**TRIM24 chromatin interactome in human MCF-7 breast cancer cells (RIME) (rows 1–195 of 391)**

TRIM24 is a bromodomain-containing transcriptional co-regulator of the TIF1 family that binds the estrogen receptor alpha (ERα) complex on chromatin. Here, endogenous TRIM24 was pulled down from formaldehyde-crosslinked ERα-positive MCF-7 breast cancer cells by RIME (rapid immunoprecipitation mass spectrometry of endogenous proteins). The pull-downs are compared against a matched non-specific IgG control.

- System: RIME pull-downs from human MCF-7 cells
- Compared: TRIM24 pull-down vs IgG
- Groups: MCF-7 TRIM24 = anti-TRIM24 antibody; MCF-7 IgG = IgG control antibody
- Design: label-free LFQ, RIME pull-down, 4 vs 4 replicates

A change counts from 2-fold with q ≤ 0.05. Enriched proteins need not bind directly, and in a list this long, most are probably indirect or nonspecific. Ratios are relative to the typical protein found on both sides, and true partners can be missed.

Of 1252 proteins compared, 391 were enriched.

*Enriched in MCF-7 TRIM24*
- TRIM24 – Transcription intermediary factor 1-alpha [O15164]  1000-fold, q=8e-07
- MISP – Mitotic interactor and substrate of PLK1 [Q8IVT2]  150-fold, q=9e-06
- TRIM33 – E3 ubiquitin-protein ligase TRIM33 [Q9UPN9]  48-fold, q=3e-05
- GEMIN5 – Gem-associated protein 5 [Q8TEQ6]  31-fold, q=6e-05
- CHD4 – Chromodomain-helicase-DNA-binding protein 4 [Q14839]  24-fold, q=2e-06
- RNF40 – E3 ubiquitin-protein ligase BRE1B [O75150]  20-fold, q=3e-06
- AP3B1 – AP-3 complex subunit beta-1 [O00203]  20-fold, q=5e-05
- WDHD1 – WD repeat and HMG-box DNA-binding protein 1 [O75717]  16-fold, q=2e-05
- SON – Protein SON [P18583]  14-fold, q=8e-07
- CDK11B – Cyclin-dependent kinase 11B [P21127]  13-fold, q=9e-06
- MTA2 – Metastasis-associated protein MTA2 [O94776]  13-fold, q=1e-06
- DDX42 – ATP-dependent RNA helicase DDX42 [Q86XP3]  12-fold, q=8e-07
- XPO5 – Exportin-5 [Q9HAV4]  11-fold, q=6e-06
- BCLAF1 – Bcl-2-associated transcription factor 1 [Q9NYF8]  11-fold, q=8e-07
- ATXN2L – Ataxin-2-like protein [Q8WWM7]  10-fold, q=0.0002
- FAM50A – Protein FAM50A [Q14320]  9.9-fold, q=0.0004
- ADNP – Activity-dependent neuroprotector homeobox protein [Q9H2P0]  9.8-fold, q=0.0001
- TRIM28 – Transcription intermediary factor 1-beta [Q13263]  9.6-fold, q=6e-06
- MYEF2 – Myelin expression factor 2 [Q9P2K5]  9.5-fold, q=0.0001
- PPL – Periplakin [O60437]  9.5-fold, q=0.0009
- SUMO2 – Small ubiquitin-related modifier 2 [P61956]  8.7-fold, q=4e-06
- SF1 – Splicing factor 1 [Q15637]  8.4-fold, q=1e-05
- GSTK1 – Glutathione S-transferase kappa 1 [Q9Y2Q3]  8.4-fold, q=0.0002
- GMPS – GMP synthase [glutamine-hydrolyzing] [P49915]  7.9-fold, q=0.001
- TOP2A – DNA topoisomerase 2-alpha [P11388]  7.3-fold, q=2e-05
- MTREX – Exosome RNA helicase MTR4 [P42285]  6.9-fold, q=5e-05
- SCP2 – Sterol carrier protein 2 [P22307]  6.8-fold, q=7e-05
- GTF3C4 – General transcription factor 3C polypeptide 4 [Q9UKN8]  6.6-fold, q=2e-05
- SF3B3 – Splicing factor 3B subunit 3 [Q15393]  6.6-fold, q=8e-07
- MKI67 – Proliferation marker protein Ki-67 [P46013]  6.4-fold, q=3e-05
- DDX1 – ATP-dependent RNA helicase DDX1 [Q92499]  6.1-fold, q=3e-05
- SMARCA5 – SWI/SNF-related matrix-associated actin-dependent regulator of chromatin subfamily A member 5 [O60264]  6-fold, q=3e-06
- PAPSS1 – Bifunctional 3'-phosphoadenosine 5'-phosphosulfate synthase 1 [O43252]  6-fold, q=1e-06
- CRNKL1 – Crooked neck-like protein 1 [Q9BZJ0]  5.9-fold, q=0.0002
- PPM1G – Protein phosphatase 1G [O15355]  5.8-fold, q=6e-05
- HSD17B4 – Peroxisomal multifunctional enzyme type 2 [P51659]  5.6-fold, q=3e-05
- CAND1 – Cullin-associated NEDD8-dissociated protein 1 [Q86VP6]  5.5-fold, q=5e-05
- ACAD11 – Acyl-CoA dehydrogenase family member 11 [Q709F0]  5.5-fold, q=5e-05
- ZNF326 – DBIRD complex subunit ZNF326 [Q5BKZ1]  5.4-fold, q=0.0001
- POLDIP3 – Polymerase delta-interacting protein 3 [Q9BY77]  5.4-fold, q=3e-05
- NKRF – NF-kappa-B-repressing factor [O15226]  5.4-fold, q=0.002
- TCERG1 – Transcription elongation regulator 1 [O14776]  5-fold, q=2e-05
- AKAP8L – A-kinase anchor protein 8-like [Q9ULX6]  4.9-fold, q=4e-05
- CDC42BPB – Serine/threonine-protein kinase MRCK beta [Q9Y5S2]  4.9-fold, q=4e-06
- HCFC1 – Host cell factor 1 [P51610]  4.6-fold, q=0.0001
- PREX1 – Phosphatidylinositol 3,4,5-trisphosphate-dependent Rac exchanger 1 protein [Q8TCU6]  4.4-fold, q=0.001
- HNRNPLL – Heterogeneous nuclear ribonucleoprotein L-like [Q8WVV9]  4.4-fold, q=7e-05
- RAD50 – DNA repair protein RAD50 [Q92878]  4.4-fold, q=0.004
- RBM10 – RNA-binding protein 10 [P98175]  4.3-fold, q=7e-05
- AP3M1 – AP-3 complex subunit mu-1 [Q9Y2T2]  4.3-fold, q=2e-05
- RBM12 – RNA-binding protein 12 [Q9NTZ6]  4.3-fold, q=0.0009
- CNOT1 – CCR4-NOT transcription complex subunit 1 [A5YKK6]  4.3-fold, q=0.0001
- GTF2I – General transcription factor II-I [P78347]  4.2-fold, q=3e-05
- USP7 – Ubiquitin carboxyl-terminal hydrolase 7 [Q93009]  4.1-fold, q=0.007
- DNAJC9 – DnaJ homolog subfamily C member 9 [Q8WXX5]  4.1-fold, q=2e-05
- MSH2 – DNA mismatch repair protein Msh2 [P43246]  4.1-fold, q=0.003
- PRPF4 – U4/U6 small nuclear ribonucleoprotein Prp4 [O43172]  4.1-fold, q=0.003
- RPA1 – Replication protein A 70 kDa DNA-binding subunit [P27694]  4.1-fold, q=0.0001
- DDX41 – Probable ATP-dependent RNA helicase DDX41 [Q9UJV9]  4.1-fold, q=0.0008
- RBM17 – Splicing factor 45 [Q96I25]  4.1-fold, q=9e-06
- HMGB3 – High mobility group protein B3 [O15347]  4-fold, q=0.001
- AFG2A – ATPase family gene 2 protein homolog A [Q8NB90]  4-fold, q=0.0001
- SART1 – U4/U6.U5 tri-snRNP-associated protein 1 [O43290]  3.9-fold, q=0.006
- WDR33 – pre-mRNA 3' end processing protein WDR33 [Q9C0J8]  3.9-fold, q=0.004
- SMC1A – Structural maintenance of chromosomes protein 1A [Q14683]  3.9-fold, q=0.002
- CDC5L – Cell division cycle 5-like protein [Q99459]  3.9-fold, q=0.0001
- EVPL – Envoplakin [Q92817]  3.8-fold, q=0.0003
- XPOT – Exportin-T [O43592]  3.8-fold, q=2e-05
- CBX3 – Chromobox protein homolog 3 [Q13185]  3.8-fold, q=1e-06
- NUMA1 – Nuclear mitotic apparatus protein 1 [Q14980]  3.8-fold, q=2e-05
- ZFR – Zinc finger RNA-binding protein [Q96KR1]  3.8-fold, q=0.0004
- HNRNPDL – Heterogeneous nuclear ribonucleoprotein D-like [O14979]  3.7-fold, q=0.007
- ATP5F1B – ATP synthase F(1) complex subunit beta, mitochondrial [P06576]  3.6-fold, q=0.0008
- HNRNPUL2 – Heterogeneous nuclear ribonucleoprotein U-like protein 2 [Q1KMD3]  3.6-fold, q=0.0004
- TLK2 – Serine/threonine-protein kinase tousled-like 2 [Q86UE8]  3.6-fold, q=0.0005
- NUP133 – Nuclear pore complex protein Nup133 [Q8WUM0]  3.4-fold, q=0.0003
- SF3B1 – Splicing factor 3B subunit 1 [O75533]  3.4-fold, q=7e-05
- CPSF1 – Cleavage and polyadenylation specificity factor subunit 1 [Q10570]  3.4-fold, q=4e-05
- PRPF3 – U4/U6 small nuclear ribonucleoprotein Prp3 [O43395]  3.4-fold, q=0.0009
- ADAR – Double-stranded RNA-specific adenosine deaminase [P55265]  3.3-fold, q=7e-05
- UBTF – Nucleolar transcription factor 1 [P17480]  3.3-fold, q=0.0001
- SF3B2 – Splicing factor 3B subunit 2 [Q13435]  3.3-fold, q=6e-05
- CDC73 – Parafibromin [Q6P1J9]  3.3-fold, q=0.0004
- ACOX1 – Peroxisomal acyl-coenzyme A oxidase 1 [Q15067]  3.2-fold, q=0.006
- GATA3 – Trans-acting T-cell-specific transcription factor GATA-3 [P23771]  3.2-fold, q=2e-05
- CDC37 – Hsp90 co-chaperone Cdc37 [Q16543]  3.2-fold, q=0.0007
- TOP2B – DNA topoisomerase 2-beta [Q02880]  3.2-fold, q=0.0001
- AQR – RNA helicase aquarius [O60306]  3.2-fold, q=0.0004
- FEN1 – Flap endonuclease 1 [P39748]  3.2-fold, q=9e-06
- GART – Trifunctional purine biosynthetic protein adenosine-3 [P22102]  3.2-fold, q=0.0005
- SUPT6H – Transcription elongation factor SPT6 [Q7KZ85]  3.2-fold, q=0.0001
- NXF1 – Nuclear RNA export factor 1 [Q9UBU9]  3.1-fold, q=7e-05
- DHX16 – Pre-mRNA-splicing factor ATP-dependent RNA helicase DHX16 [O60231]  3.1-fold, q=0.006
- BAZ1A – Bromodomain adjacent to zinc finger domain protein 1A [Q9NRL2]  3.1-fold, q=0.0009
- STAT1 – Signal transducer and activator of transcription 1-alpha/beta [P42224]  3.1-fold, q=0.0004
- DECR2 – Peroxisomal 2,4-dienoyl-CoA reductase [(3E)-enoyl-CoA-producing] [Q9NUI1]  3-fold, q=0.0002
- XRCC5 – X-ray repair cross-complementing protein 5 [P13010]  3-fold, q=5e-06

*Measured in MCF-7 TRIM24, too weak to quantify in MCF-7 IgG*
- KCTD15 – BTB/POZ domain-containing protein KCTD15 [Q96SI1]  4/4 replicates
- SPTBN2 – Spectrin beta chain, non-erythrocytic 2 [O15020]  4/4 replicates
- RPS6KB1 – Ribosomal protein S6 kinase beta-1 [P23443]  4/4 replicates
- MAML1 – Mastermind-like protein 1 [Q92585]  4/4 replicates
- RABGAP1 – Rab GTPase-activating protein 1 [Q9Y3P9]  4/4 replicates
- C9orf78 – Splicing factor C9orf78 [Q9NZ63]  4/4 replicates
- PRKAR2A – cAMP-dependent protein kinase type II-alpha regulatory subunit [P13861]  4/4 replicates
- ANP32E – Acidic leucine-rich nuclear phosphoprotein 32 family member E [Q9BTT0]  4/4 replicates
- PPIE – Peptidyl-prolyl cis-trans isomerase E [Q9UNP9]  4/4 replicates
- GTF3C3 – General transcription factor 3C polypeptide 3 [Q9Y5Q9]  4/4 replicates
- BANF1 – Barrier-to-autointegration factor [O75531]  4/4 replicates
- SF3B4 – Splicing factor 3B subunit 4 [Q15427]  4/4 replicates
- ZNF385A – Zinc finger protein 385A [Q96PM9]  4/4 replicates
- NOSIP – Nitric oxide synthase-interacting protein [Q9Y314]  4/4 replicates
- RIPK2 – Receptor-interacting serine/threonine-protein kinase 2 [O43353]  4/4 replicates
- HAT1 – Histone acetyltransferase type B catalytic subunit [O14929]  4/4 replicates
- MRE11 – Double-strand break repair protein MRE11 [P49959]  4/4 replicates
- RNF20 – E3 ubiquitin-protein ligase BRE1A [Q5VTR2]  4/4 replicates
- RHOT2 – Mitochondrial Rho GTPase 2 [Q8IXI1]  4/4 replicates
- SNRPG/SNRPGP15 – Small nuclear ribonucleoprotein G [P62308]  4/4 replicates
- BTF3 – Transcription factor BTF3 [P20290]  4/4 replicates
- RTF2 – Replication termination factor 2 [Q9BY42]  4/4 replicates
- ETFA – Electron transfer flavoprotein subunit alpha, mitochondrial [P13804]  4/4 replicates
- ZNF564 – Zinc finger protein 564 [Q8TBZ8]  4/4 replicates
- ACOT8 – Acyl-coenzyme A thioesterase 8 [O14734]  4/4 replicates
- XAB2 – Pre-mRNA-splicing factor SYF1 [Q9HCS7]  4/4 replicates
- RAMAC – RNA guanine-N7 methyltransferase activating subunit [Q9BTL3]  4/4 replicates
- SRPRB – Signal recognition particle receptor subunit beta [Q9Y5M8]  4/4 replicates
- IPO4 – Importin-4 [Q8TEX9]  4/4 replicates
- SNRPF – Small nuclear ribonucleoprotein F [P62306]  4/4 replicates
- ARHGAP35 – Rho GTPase-activating protein 35 [Q9NRY4]  4/4 replicates
- PRDX4 – Peroxiredoxin-4 [Q13162]  4/4 replicates
- AP3D1 – AP-3 complex subunit delta-1 [O14617]  4/4 replicates
- SUMO3 – Small ubiquitin-related modifier 3 [P55854]  4/4 replicates
- ZNF207 – BUB3-interacting and GLEBS motif-containing protein ZNF207 [O43670]  4/4 replicates
- WDR5 – WD repeat-containing protein 5 [P61964]  4/4 replicates
- BCAS2 – Pre-mRNA-splicing factor SPF27 [O75934]  4/4 replicates
- TNRC18 – Trinucleotide repeat-containing gene 18 protein [O15417]  4/4 replicates
- TUFT1 – Tuftelin [Q9NNX1]  4/4 replicates
- AIMP2 – Aminoacyl tRNA synthase complex-interacting multifunctional protein 2 [Q13155]  4/4 replicates
- HELZ2 – 3'-5' exoribonuclease HELZ2 [Q9BYK8]  4/4 replicates
- CTBP2 – C-terminal-binding protein 2 [P56545]  4/4 replicates
- RPRD1A – Regulation of nuclear pre-mRNA domain-containing protein 1A [Q96P16]  4/4 replicates
- ZMYM2 – Zinc finger MYM-type protein 2 [Q9UBW7]  4/4 replicates
- NR2F2 – COUP transcription factor 2 [P24468]  4/4 replicates
- DNAJC8 – DnaJ homolog subfamily C member 8 [O75937]  4/4 replicates
- KCTD1 – BTB/POZ domain-containing protein KCTD1 [Q719H9]  4/4 replicates
- MCTS1 – Malignant T-cell-amplified sequence 1 [Q9ULC4]  4/4 replicates
- RECQL – ATP-dependent DNA helicase Q1 [P46063]  4/4 replicates
- ELOA – Elongin-A [Q14241]  4/4 replicates
- ACTL6A – Actin-like protein 6A [O96019]  4/4 replicates
- TNPO1 – Transportin-1 [Q92973]  4/4 replicates
- XRCC1 – DNA repair protein XRCC1 [P18887]  4/4 replicates
- OSTF1 – Osteoclast-stimulating factor 1 [Q92882]  4/4 replicates
- PTRH1 – Peptidyl-tRNA hydrolase [Q86Y79]  4/4 replicates
- FLYWCH1 – FLYWCH-type zinc finger-containing protein 1 [Q4VC44]  4/4 replicates
- NELFB – Negative elongation factor B [Q8WX92]  4/4 replicates
- SPIN1 – Spindlin-1 [Q9Y657]  4/4 replicates
- ZBTB40 – Zinc finger and BTB domain-containing protein 40 [Q9NUA8]  4/4 replicates
- HSDL2 – Hydroxysteroid dehydrogenase-like protein 2 [Q6YN16]  4/4 replicates
- ZNF217 – Zinc finger protein 217 [O75362]  4/4 replicates
- DFFA – DNA fragmentation factor subunit alpha [O00273]  4/4 replicates
- MTA1 – Metastasis-associated protein MTA1 [Q13330]  4/4 replicates
- CRKL – Crk-like protein [P46109]  4/4 replicates
- LUZP1 – Leucine zipper protein 1 [Q86V48]  4/4 replicates
- GTF3C5 – General transcription factor 3C polypeptide 5 [Q9Y5Q8]  4/4 replicates
- ESR1 – Estrogen receptor [P03372]  4/4 replicates
- CCDC137 – Coiled-coil domain-containing protein 137 [Q6PK04]  4/4 replicates
- ARF4 – ADP-ribosylation factor 4 [P18085]  4/4 replicates
- PFDN4 – Prefoldin subunit 4 [Q9NQP4]  4/4 replicates
- GRPEL1 – GrpE protein homolog 1, mitochondrial [Q9HAV7]  4/4 replicates
- TDP2 – Tyrosyl-DNA phosphodiesterase 2 [O95551]  4/4 replicates
- BZW2 – eIF5-mimic protein 1 [Q9Y6E2]  4/4 replicates
- MIDEAS – Mitotic deacetylase-associated SANT domain protein [Q6PJG2]  4/4 replicates
- YY1 – Transcriptional repressor protein YY1 [P25490]  4/4 replicates
- RTRAF – RNA transcription, translation and transport factor protein [Q9Y224]  4/4 replicates
- SNRPA1 – U2 small nuclear ribonucleoprotein A' [P09661]  4/4 replicates
- HDAC1 – Histone deacetylase 1 [Q13547]  4/4 replicates
- NCBP1 – Nuclear cap-binding protein subunit 1 [Q09161]  4/4 replicates
- CACNB3 – Voltage-dependent L-type calcium channel subunit beta-3 [P54284]  4/4 replicates
- RPL7L1 – Ribosomal protein uL30-like [Q6DKI1]  4/4 replicates
- CSNK2B – Casein kinase II subunit beta [P67870]  4/4 replicates
- VRK1 – Serine/threonine-protein kinase VRK1 [Q99986]  4/4 replicates
- MRPS18B – Small ribosomal subunit protein mS40 [Q9Y676]  4/4 replicates
- SNU13 – NHP2-like protein 1 [P55769]  4/4 replicates
- NCOR2 – Nuclear receptor corepressor 2 [Q9Y618]  4/4 replicates
- CMTR1 – Cap-specific mRNA (nucleoside-2'-O-)-methyltransferase 1 [Q8N1G2]  4/4 replicates
- EPB41L5 – Band 4.1-like protein 5 [Q9HCM4]  4/4 replicates
- EHMT2 – Histone-lysine N-methyltransferase EHMT2 [Q96KQ7]  4/4 replicates
- EXOSC10 – Exosome complex component 10 [Q01780]  4/4 replicates
- NSMCE2 – E3 SUMO-protein ligase NSE2 [Q96MF7]  4/4 replicates
- PRPF31 – U4/U6 small nuclear ribonucleoprotein Prp31 [Q8WWY3]  4/4 replicates
- RNF2 – E3 ubiquitin-protein ligase RING2 [Q99496]  4/4 replicates
- NCOA3 – Nuclear receptor coactivator 3 [Q9Y6Q9]  4/4 replicates
- MRPL13 – Large ribosomal subunit protein uL13m [Q9BYD1]  4/4 replicates
- C11orf98 – Uncharacterized protein C11orf98 [E9PRG8]  4/4 replicates
- CTNNBL1 – Beta-catenin-like protein 1 [Q8WYA6]  4/4 replicates
- DIS3 – Exosome complex exonuclease RRP44 [Q9Y2L1]  4/4 replicates

Besides TRIM24 itself, its TIF1-family relatives TRIM33 and TRIM28 are strongly co-enriched, as are the NuRD components CHD4 and MTA2 and the H2B ubiquitin ligase RNF40. Because crosslinking captures both direct and indirect neighbours on chromatin, enrichment does not prove direct binding. Proteins such as MISP, enriched well above most chromatin factors, may reflect antibody cross-reactivity rather than genuine partners.